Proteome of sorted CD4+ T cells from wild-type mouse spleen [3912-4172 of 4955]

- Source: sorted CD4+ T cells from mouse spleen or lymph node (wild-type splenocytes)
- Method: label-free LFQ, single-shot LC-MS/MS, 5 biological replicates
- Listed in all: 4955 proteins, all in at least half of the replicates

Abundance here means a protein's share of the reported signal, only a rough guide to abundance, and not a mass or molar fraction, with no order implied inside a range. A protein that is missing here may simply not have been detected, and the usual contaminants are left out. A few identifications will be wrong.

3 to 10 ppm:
Abt1 (Activator of basal transcription 1) [Q9QYL7]; Acaca (Acetyl-CoA carboxylase 1) [Q5SWU9]; Acd (Adrenocortical dysplasia protein) [Q5EE38]; Agfg2 (Arf-GAP domain and FG repeat-containing protein 2) [Q80WC7]; Akap9 (A-kinase anchor protein 9) [Q70FJ1]; Aldh5a1 (Succinate-semialdehyde dehydrogenase, mitochondrial) [Q8BWF0]; Ankrd17 (Ankyrin repeat domain-containing protein 17) [Q99NH0]; Ankrd54 (Ankyrin repeat domain-containing protein 54) [Q91WK7]; Apoe (Apolipoprotein E) [P08226]; Aptx (Aprataxin) [Q7TQC5]; Arfip2 (Arfaptin-2) [Q8K221].
Ate1 (Arginyl-tRNA--protein transferase 1) [Q9Z2A5]; Atl2 (Atlastin-2) [Q6PA06]; Atp11b (Phospholipid-transporting ATPase IF) [Q6DFW5]; Atp2b1 (Plasma membrane calcium-transporting ATPase 1) [G5E829]; Atpaf1 (ATP synthase mitochondrial F1 complex assembly factor 1) [Q811I0]; B4galt1 (Beta-1,4-galactosyltransferase 1) [P15535]; Banp (Protein BANP) [Q8VBU8]; Baz2a (Bromodomain adjacent to zinc finger domain protein 2A) [Q91YE5]; Bckdha (2-oxoisovalerate dehydrogenase subunit alpha, mitochondrial) [P50136]; Bckdhb (2-oxoisovalerate dehydrogenase subunit beta, mitochondrial) [Q6P3A8]; Bclaf3 (BCLAF1 and THRAP3 family member 3) [A2AG58].
Birc2 (Baculoviral IAP repeat-containing protein 2) [Q62210]; Bloc1s5 (Biogenesis of lysosome-related organelles complex 1 subunit 5) [Q8R015]; Bmp2k (BMP-2-inducible protein kinase) [Q91Z96]; Bod1l (Biorientation of chromosomes in cell division protein 1-like 1) [E9Q6J5]; Bpgm (Bisphosphoglycerate mutase) [P15327]; Bsg (Basigin) [P18572]; Btk (Tyrosine-protein kinase BTK) [P35991]; Bud23 (18S rRNA (guanine-N(7))-methyltransferase) [Q9CY21]; C2cd5 (C2 domain-containing protein 5) [Q7TPS5]; C4b (Complement C4-B) [P01029]; Card9 (Caspase recruitment domain-containing protein 9) [A2AIV8].
Casp4 (Caspase-4) [P70343]; Cblb (E3 ubiquitin-protein ligase CBL-B) [Q3TTA7]; Ccdc134 (Coiled-coil domain-containing protein 134) [Q8C7V8]; Cd38 (ADP-ribosyl cyclase/cyclic ADP-ribose hydrolase 1) [P56528]; Cd82 (CD82 antigen) [P40237]; Cd84 (SLAM family member 5) [Q18PI6]; Cdc42se2 (CDC42 small effector protein 2) [Q8BGH7]; Cep120 (Centrosomal protein of 120 kDa) [Q7TSG1]; Cers2 (Ceramide synthase 2) [Q924Z4]; Chd1 (Chromodomain-helicase-DNA-binding protein 1) [P40201]; Chm (Rab proteins geranylgeranyltransferase component A 1) [Q9QXG2].
Clu (Clusterin) [Q06890]; Cmss1 (Protein CMSS1) [Q9CZT6]; Cnot11 (CCR4-NOT transcription complex subunit 11) [Q9CWN7]; Cnot8 (CCR4-NOT transcription complex subunit 8) [Q9D8X5]; Coq8b (Atypical kinase COQ8B, mitochondrial) [Q566J8]; Cript (Cysteine-rich PDZ-binding protein) [O70333]; Crtc2 (CREB-regulated transcription coactivator 2) [Q3U182]; Cryz (Quinone oxidoreductase) [P47199]; Csnk1d (Casein kinase I isoform delta) [Q9DC28]; Ctdspl2 (CTD small phosphatase-like protein 2) [Q8BG15]; Ctsg (Cathepsin G) [P28293].
Cttn (Src substrate cortactin) [Q60598]; Cwc25 (Pre-mRNA-splicing factor CWC25 homolog) [Q9DBF7]; Cyhr1 (Cysteine and histidine-rich protein 1) [Q9QXA1]; Dcaf5 (DDB1- and CUL4-associated factor 5) [Q80T85]; Ddx52 (Probable ATP-dependent RNA helicase DDX52) [Q8K301]; Ddx54 (ATP-dependent RNA helicase DDX54) [Q8K4L0]; Denr (Density-regulated protein) [Q9CQJ6]; Derl1 (Derlin-1) [Q99J56]; Dnmt3a (DNA (cytosine-5)-methyltransferase 3A) [O88508]; Dpp7 (Dipeptidyl peptidase 2) [Q9ET22]; Dusp12 (Dual specificity protein phosphatase 12) [Q9D0T2].
Dusp23 (Dual specificity protein phosphatase 23) [Q6NT99]; Dusp3 (Dual specificity protein phosphatase 3) [Q9D7X3]; Dvl2 (Segment polarity protein dishevelled homolog DVL-2) [Q60838]; Dync1li2 (Cytoplasmic dynein 1 light intermediate chain 2) [Q6PDL0]; Ecd (Protein ecdysoneless homolog) [Q9CS74]; Ecm1 (Extracellular matrix protein 1) [Q61508]; Eef2k (Eukaryotic elongation factor 2 kinase) [O08796]; Ehbp1l1 (EH domain-binding protein 1-like protein 1) [Q99MS7]; Eloa (Elongin-A) [Q8CB77]; Elp3 (Elongator complex protein 3) [Q9CZX0]; Elp4 (Elongator complex protein 4) [Q9ER73].
Elp5 (Elongator complex protein 5) [Q99L85]; Entpd5 (Ectonucleoside triphosphate diphosphohydrolase 5) [Q9WUZ9]; Epn1 (Epsin-1) [Q80VP1]; Epsti1 (Epithelial-stromal interaction protein 1) [Q8VDI1]; Ergic1 (Endoplasmic reticulum-Golgi intermediate compartment protein 1) [Q9DC16]; Exoc6 (Exocyst complex component 6) [Q8R313]; Exog (Nuclease EXOG, mitochondrial) [Q8C163]; Fam133b (Protein FAM133B) [Q9CVI2]; Fam76b (Protein FAM76B) [Q80XP8]; Fcho1 (F-BAR domain only protein 1) [Q8K285]; Fgr (Tyrosine-protein kinase Fgr) [P14234].
Foxred1 (FAD-dependent oxidoreductase domain-containing protein 1) [Q3TQB2]; Galnt1 (Polypeptide N-acetylgalactosaminyltransferase 1) [O08912]; Golga5 (Golgin subfamily A member 5) [Q9QYE6]; Golgb1 (Golgin B1) [E9QAH1]; Gosr1 (Golgi SNAP receptor complex member 1) [O88630]; Gstz1 (Maleylacetoacetate isomerase) [Q9WVL0]; Gtf2e2 (General transcription factor IIE subunit 2) [Q9D902]; Gzmk (Granzyme K) [O35205]; H2-Aa (H-2 class II histocompatibility antigen, A-B alpha chain) [P14434]; H2-Q4 (Histocompatibility 2, Q region locus 4) [Q8HWB2]; Hars2 (Histidine--tRNA ligase, mitochondrial) [Q99KK9].
Hbs1l (HBS1-like protein) [Q69ZS7]; Hdac4 (Histone deacetylase 4) [Q6NZM9]; Hk2 (Hexokinase-2) [O08528]; Hspbap1 (HSPB1-associated protein 1) [Q8BK58]; Igfbp3 (Insulin-like growth factor-binding protein 3) [P47878]; Ilvbl (2-hydroxyacyl-CoA lyase 2) [Q8BU33]; Inf2 (Inverted formin-2) [Q0GNC1]; Ing3 (Inhibitor of growth protein 3) [Q8VEK6]; Irag2 (Inositol 1,4,5-triphosphate receptor associated 2) [Q60664]; Itpk1 (Inositol-tetrakisphosphate 1-kinase) [Q8BYN3]; Itprip (Inositol 1,4,5-trisphosphate receptor-interacting protein) [Q3TNL8].
Jakmip1 (Janus kinase and microtubule-interacting protein 1) [Q8BVL9]; Kdm5a (Lysine-specific demethylase 5A) [Q3UXZ9]; Kif11 (Kinesin-like protein KIF11) [Q6P9P6]; Kif27 (Kinesin-like protein KIF27) [Q7M6Z4]; Lag3 (Lymphocyte activation gene 3 protein) [Q61790]; Larp4b (La-related protein 4B) [Q6A0A2]; Lef1 (Lymphoid enhancer-binding factor 1) [P27782]; Letmd1 (LETM1 domain-containing protein 1) [Q924L1]; Mad2l1bp (MAD2L1-binding protein) [Q9DCX1]; Med12 (Mediator of RNA polymerase II transcription subunit 12) [A2AGH6]; Med16 (Mediator of RNA polymerase II transcription subunit 16) [Q6PGF3].
Med22 (Mediator of RNA polymerase II transcription subunit 22) [Q62276]; Med4 (Mediator of RNA polymerase II transcription subunit 4) [Q9CQA5]; Med9 (Mediator of RNA polymerase II transcription subunit 9) [Q8VCS6]; Mgmt (Methylated-DNA--protein-cysteine methyltransferase) [P26187]; Mkln1 (Muskelin) [O89050]; Mllt6 (Myeloid/lymphoid or mixed-lineage leukemia; translocated to, 6) [B1AR09]; Mmab (Corrinoid adenosyltransferase MMAB) [Q9D273]; Mplkip (M-phase-specific PLK1-interacting protein) [Q9D011]; Mrfap1 (MORF4 family-associated protein 1) [Q9CQL7]; Mrpl17 (Large ribosomal subunit protein bL17m) [Q9D8P4]; Mrpl19 (Large ribosomal subunit protein bL19m) [Q9D338].
Mrpl21 (Large ribosomal subunit protein bL21m) [Q9D1N9]; Mrpl38 (Large ribosomal subunit protein mL38) [Q8K2M0]; Mrpl49 (Large ribosomal subunit protein mL49) [Q9CQ40]; Mrps14 (Small ribosomal subunit protein uS14m) [Q9CR88]; Mrps17 (Small ribosomal subunit protein uS17m) [Q9CQE3]; Mrps26 (Small ribosomal subunit protein mS26) [Q80ZS3]; Mtatp6 (ATP synthase F(0) complex subunit a) [P00848]; N4bp2l2 (NEDD4-binding protein 2-like 2) [Q8JZS6]; Naaa (N-acylethanolamine-hydrolyzing acid amidase) [Q9D7V9]; Ncf4 (Neutrophil cytosol factor 4) [P97369]; Ncln (BOS complex subunit NCLN) [Q8VCM8].
Nedd4 (E3 ubiquitin-protein ligase NEDD4) [P46935]; Neu1 (Sialidase-1) [O35657]; Nipsnap3b (Protein NipSnap homolog 3B) [Q9CQE1]; Nkap/Nkapl (NF-kappa-B-activating protein) [Q9D0F4]; Nsa2 (Ribosome biogenesis protein NSA2 homolog) [Q9CR47]; Nubpl (Iron-sulfur cluster transfer protein NUBPL) [Q9CWD8]; Nucb2 (Nucleobindin-2) [P81117]; Nudt14 (Uridine diphosphate glucose pyrophosphatase NUDT14) [Q9D142]; Nudt19 (Acyl-coenzyme A diphosphatase NUDT19) [P11930]; Numb (Protein numb homolog) [Q9QZS3]; Nup42 (Nucleoporin NUP42) [Q8CIC2].
Ogfod1 (Prolyl 3-hydroxylase OGFOD1) [Q3U0K8]; Os9 (Protein OS-9) [Q8K2C7]; Osbpl3 (Oxysterol-binding protein-related protein 3) [Q9DBS9]; Pdzd4 (PDZ domain-containing protein 4) [Q9QY39]; Pecr (Peroxisomal trans-2-enoyl-CoA reductase) [Q99MZ7]; Phc2 (Polyhomeotic-like protein 2) [Q9QWH1]; Phf2 (Lysine-specific demethylase PHF2) [Q9WTU0]; Phf20l1 (PHD finger protein 20-like protein 1) [Q8CCJ9]; Phf8 (Histone lysine demethylase PHF8) [Q80TJ7]; Pik3cg (Phosphatidylinositol 4,5-bisphosphate 3-kinase catalytic subunit gamma isoform) [Q9JHG7]; Plbd1 (Phospholipase B-like 1) [Q8VCI0].
Plcl2 (Inactive phospholipase C-like protein 2) [Q8K394]; Pld4 (5'-3' exonuclease PLD4) [Q8BG07]; Polr3c (DNA-directed RNA polymerase III subunit RPC3) [Q9D483]; Ppp1r12c (Protein phosphatase 1 regulatory subunit 12C) [Q3UMT1]; Prr14 (Proline-rich protein 14) [Q7TPN9]; Ptcd2 (Pentatricopeptide repeat-containing protein 2, mitochondrial) [Q8R3K3]; Ptpre (Receptor-type tyrosine-protein phosphatase epsilon) [P49446]; Pzp (Pregnancy zone protein) [Q61838]; Q8K039 (Uncharacterized protein KIAA1143 homolog); Q91V76 (Ester hydrolase C11orf54 homolog); Rab5a (Ras-related protein Rab-5A) [Q9CQD1].
Rala (Ras-related protein Ral-A) [P63321]; Rapgef6 (Rap guanine nucleotide exchange factor (GEF) 6) [Q5NCJ0]; Rgs19 (Regulator of G-protein signaling 19) [Q9CX84]; Rhot2 (Mitochondrial Rho GTPase 2) [Q8JZN7]; Rida (2-iminobutanoate/2-iminopropanoate deaminase) [P52760]; Rmdn3 (Regulator of microtubule dynamics protein 3) [Q3UJU9]; Rnpc3 (RNA-binding region-containing protein 3) [Q3UZ01]; Rsl24d1 (Probable ribosome biogenesis protein RLP24) [Q99L28]; Scaf1 (Splicing factor, arginine/serine-rich 19) [Q5U4C3]; Sdad1 (Protein SDA1 homolog) [Q80UZ2]; Sdf4 (45 kDa calcium-binding protein) [Q61112].
Sec11c (Signal peptidase complex catalytic subunit SEC11C) [Q9D8V7]; Sec62 (Translocation protein SEC62) [Q8BU14]; Senp2 (Sentrin-specific protease 2) [Q91ZX6]; Serinc3 (Serine incorporator 3) [Q9QZI9]; Sharpin (Sharpin) [Q91WA6]; Shpk (Sedoheptulokinase) [Q9D5J6]; Siae (Sialate O-acetylesterase) [P70665]; Slain2 (SLAIN motif-containing protein 2) [Q8CI08]; Slc44a2 (Choline transporter-like protein 2) [Q8BY89]; Slc4a2 (Anion exchange protein 2) [P13808]; Slx9 (Ribosome biogenesis protein SLX9 homolog) [P58468].
Smarcad1 (SWI/SNF-related matrix-associated actin-dependent regulator of chromatin subfamily A containing DEAD/H box 1) [Q04692]; Smg1 (Serine/threonine-protein kinase SMG1) [Q8BKX6]; Smg9 (Nonsense-mediated mRNA decay factor SMG9) [Q9DB90]; Snx15 (Sorting nexin-15) [Q91WE1]; Spc25 (Kinetochore protein Spc25) [Q3UA16]; Specc1l (Cytospin-A) [Q2KN98]; Sptlc1 (Serine palmitoyltransferase 1) [O35704]; Srcap (Snf2-related CREBBP activator protein) [A0A087WNX7]; Sts (Steryl-sulfatase) [P50427]; Stx11 (Syntaxin-11) [Q9D3G5]; Stx16 (Syntaxin-16) [Q8BVI5].
Stx4 (Syntaxin-4) [P70452]; Stx5 (Syntaxin-5) [Q8K1E0]; Supt7l (STAGA complex 65 subunit gamma) [Q9CZV5]; Suv39h1 (Histone-lysine N-methyltransferase SUV39H1) [O54864]; Svil (Supervillin) [Q8K4L3]; Syne2 (Nesprin-2) [Q6ZWQ0]; Sypl1 (Synaptophysin-like protein 1) [O09117]; Taf1 (Transcription initiation factor TFIID subunit 1) [Q80UV9]; Tatdn1 (Deoxyribonuclease TATDN1) [Q6P8M1]; Tbc1d5 (TBC1 domain family member 5) [Q80XQ2]; Tbc1d9b (TBC1 domain family member 9B) [Q5SVR0].
Tbl2 (Transducin beta-like protein 2) [Q9R099]; Ten1 (CST complex subunit TEN1) [Q9D7K2]; Tigar (Fructose-2,6-bisphosphatase TIGAR) [Q8BZA9]; Tma16 (Translation machinery-associated protein 16) [Q9CR02]; Tmem209 (Transmembrane protein 209) [Q8BRG8]; Tmem33 (Transmembrane protein 33) [Q9CR67]; Tox (Thymocyte selection-associated high mobility group box protein TOX) [Q66JW3]; Trappc10 (Trafficking protein particle complex subunit 10) [Q3TLI0]; Trim24 (Transcription intermediary factor 1-alpha) [Q64127]; Trim26 (Tripartite motif-containing protein 26) [Q99PN3]; Trim32 (E3 ubiquitin-protein ligase TRIM32) [Q8CH72].
Triobp (TRIO and F-actin-binding protein) [Q99KW3]; Trpv2 (Transient receptor potential cation channel subfamily V member 2) [Q9WTR1]; Tsc22d2/Tsc22d1 (TSC22 domain family protein 2) [E9Q7M2]; Ttc33 (Tetratricopeptide repeat protein 33) [Q9D6K7]; Ttc5 (Tetratricopeptide repeat protein 5) [Q99LG4]; Tubgcp3 (Gamma-tubulin complex component 3) [P58854]; Ubap2 (Ubiquitin-associated protein 2) [Q91VX2]; Ube2j1 (Ubiquitin-conjugating enzyme E2 J1) [Q9JJZ4]; Unk (RING finger protein unkempt homolog) [Q8BL48]; Utp11 (Probable U3 small nucleolar RNA-associated protein 11) [Q9CZJ1]; Vcpkmt (Protein N-lysine methyltransferase METTL21D) [Q8C436].
Vps45 (Vacuolar protein sorting-associated protein 45) [P97390]; Washc1 (WASH complex subunit 1) [Q8VDD8]; Washc4 (WASH complex subunit 4) [Q3UMB9]; Wbp4 (WW domain-binding protein 4) [Q61048]; Wdr11 (WD repeat-containing protein 11) [Q8K1X1]; Wdr45 (WD repeat domain phosphoinositide-interacting protein 4) [Q91VM3]; Wrap73 (WD repeat-containing protein WRAP73) [Q9JM98]; Yars2 (Tyrosine--tRNA ligase, mitochondrial) [Q8BYL4]; Yme1l1 (ATP-dependent zinc metalloprotease YME1L1) [O88967]; Zbtb7a (Zinc finger and BTB domain-containing protein 7A) [O88939]; Zcchc10 (Zinc finger CCHC domain-containing protein 10) [Q9CX48].
Zfand1 (AN1-type zinc finger protein 1) [Q8BFR6]; Zfp36l2 (mRNA decay activator protein ZFP36L2) [P23949]; Zfp871 (Zinc finger protein 871) [Q80XN4]; Zfpl1 (Zinc finger protein-like 1) [Q9DB43]; Zmiz1 (Zinc finger MIZ domain-containing protein 1) [Q6P1E1]; Zmpste24 (CAAX prenyl protease 1 homolog) [Q80W54]; Znf24 (Zinc finger protein 24) [Q91VN1]; Znf592 (Zinc finger protein 592) [Q8BHZ4].